Title: ETF1 (Eukaryotic peptide chain release factor subunit 1), Equus caballus [F6PU05]

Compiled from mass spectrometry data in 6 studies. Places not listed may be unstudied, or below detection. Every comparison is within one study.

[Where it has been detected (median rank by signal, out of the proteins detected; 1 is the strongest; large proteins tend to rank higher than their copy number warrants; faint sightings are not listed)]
• articular cartilage; no. 1000 of 3000 (1 study)
• endometrium; no. 980 of 2000 (1 study)
• myofibroblasts; no. 1400 of 3200 (1 study)
• left atrium; no. 1700 of 3500 (2 studies, 1400 to 1900)
• right ventricle; no. 1900 of 4600 (1 study)
• right atrium; no. 2000 of 4800 (1 study)
• left ventricle; no. 2200 of 4500 (1 study)
• common digital extensor tendon; no. 2100 of 3800 (1 study)
• superficial digital flexor tendon; no. 2500 of 4600 (1 study)
• deep digital flexor tendon; no. 2500 of 3900 (1 study)